**Octanoylglycine**

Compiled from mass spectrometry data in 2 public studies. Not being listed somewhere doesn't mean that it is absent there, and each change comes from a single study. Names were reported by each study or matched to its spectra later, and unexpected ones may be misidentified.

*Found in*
• urine (Mus musculus); 1 study
• urine (Mus musculus with Bacteroides thetaiotaomicron with Collinsella aerofaciens with Eubacterium rectale with Parabacteroides distasonis with Edwardsiella tarda); 1 study
• urine (Mus musculus with Bacteroides thetaiotaomicron with Collinsella aerofaciens with Eubacterium rectale with Parabacteroides distasonis with Edwardsiella tarda with Clostridium sporogenes); 1 study
• urine (Mus musculus with Bacteroides thetaiotaomicron); 1 study
• urine (Mus musculus with Clostridium sporogenes); 1 study
• blood serum (Mus musculus with Citrobacter portucalensis); 1 study
• urine (Mus musculus with Anaerostipes sp.); 1 study
• urine (Mus musculus with Citrobacter portucalensis); 1 study
• blood serum (Mus musculus); 1 study
• blood serum (Mus musculus with Bacteroides thetaiotaomicron with Collinsella aerofaciens with Eubacterium rectale with Parabacteroides distasonis with Edwardsiella tarda); 1 study
• blood serum (Mus musculus with Bacteroides thetaiotaomicron with Collinsella aerofaciens with Eubacterium rectale with Parabacteroides distasonis with Edwardsiella tarda with Clostridium sporogenes); 1 study
• blood serum (Mus musculus with Anaerostipes sp.); 1 study

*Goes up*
• serum of female C57BL/6J mice bearing subcutaneous tumors | low-fiber purified diet vs chow, both with anti-PD-1 | 1.6x (n=8)